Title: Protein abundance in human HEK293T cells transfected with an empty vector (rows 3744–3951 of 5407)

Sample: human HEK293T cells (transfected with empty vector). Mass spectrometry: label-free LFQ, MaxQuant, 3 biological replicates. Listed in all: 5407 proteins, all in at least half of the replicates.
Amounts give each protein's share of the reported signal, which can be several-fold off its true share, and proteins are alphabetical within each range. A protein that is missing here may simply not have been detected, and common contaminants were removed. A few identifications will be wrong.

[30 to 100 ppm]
• ARAF
• COG2
• MEAF6
• NUDT9
• PDK3
• WAC

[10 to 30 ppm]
• AAK1
• ACTR6
• AGAP3
• AIF1L
• ANGEL2
• ANO10
• APAF1
• ARHGAP5
• ARHGEF7
• ARID3B
• ARID4B
• ARK2N
• ASCC2
• ATG5
• ATP6V0A1
• ATPAF2
• BBC3
• BCKDHA
• BLOC1S3
• BUB1B
• C2orf49
• CAAP1
• CAMSAP2
• CASP7
• CCDC50
• CCDC9
• CD46
• CDC42BPA
• CDC42BPB
• CDCA5
• CDCA8
• CELF2
• CERT1
• CHMP7
• CHRAC1
• CIZ1
• CLPTM1L
• CMC2
• CNOT11
• COA1
• COMMD2
• COMMD9
• CRTC1
• CRYGD
• DAXX
• DDAH2
• DDX19B
• DHRS7B
• DIAPH3
• DMAC1
• DMAP1
• DNAJC13
• DNAJC17
• DSCC1
• DTNA
• ELF2
• ELOA
• EPS15
• ERBIN
• ERC1
• FHL2
• FN3KRP
• FNBP1
• GLTP
• GOLGA4
• GPAA1
• GPR89B/GPR89A
• GPT2
• GRN
• HAUS3
• HDHD3
• HECTD3
• HMG20A
• HMMR
• HSPA13
• IFT74
• IRAK1
• ITSN1
• ITSN2
• KIF1B
• LGALS1
• LPCAT3
• LRRC57
• LYRM2
• MAEA
• MAP2K3
• MAP3K20
• MAP7
• MAPK12
• MAPRE3
• MED24
• MED29
• METTL2B/METTL2A
• METTL5
• MIDEAS
• MINPP1
• MKRN2
• MOB2
• MORC2
• MORC3
• MPP1
• MRPL17
• MRPL30
• MRPL32
• MSTO1
• NAF1
• NBN
• NDUFB7
• NECAP2
• NECTIN2
• NFYC
• NOTCH2
• NSMCE1
• NSRP1
• NSUN5
• NUP42
• OCLN
• ODR4
• OXSM
• PARVA
• PCGF6
• PDLIM3
• PDP1
• PEX3
• PIK3R4
• PINX1
• PLA2G4A
• PNKP
• POLR3B
• POLR3F
• PRKAA2
• PRR14L
• PTGR3
• QPCTL
• RAB11FIP5
• RAB13
• RAB23
• RALB
• RALGAPB
• RBM4B
• RBM5
• RCCD1
• RDH14
• RELCH
• REPS1
• RNGTT
• RPAP1
• RPP14
• RPP38
• RPS6KA1
• RRAGC/RRAGD
• RWDD4
• SCAF1
• SCARB1
• SDF2
• SELENBP1
• SHC1
• SHOC2
• SHPRH
• SLC33A1
• SMC5
• SMG9
• SPECC1L
• SPRYD7
• SPTLC2
• SRBD1
• SRR
• STAT5B/STAT5A
• STK38
• STX18
• SUGP1
• SULT1A1/SULT1A2/SULT1A4/…
• SUSD5
• TEX264
• TFB1M
• THG1L
• THNSL1
• TMEM209
• TMEM30A
• TMTC3
• TNS3
• TTK
• UBAC1
• UBE4B
• UNK
• UQCC1
• VAC14
• VCPIP1
• VPS16
• VPS26C
• VPS36
• VPS72
• VTI1B
• WARS2
• WASF2
• YEATS4
• YPEL5
• ZFPL1
• ZNF384
• ZNF644
• ZYG11B
• ZZEF1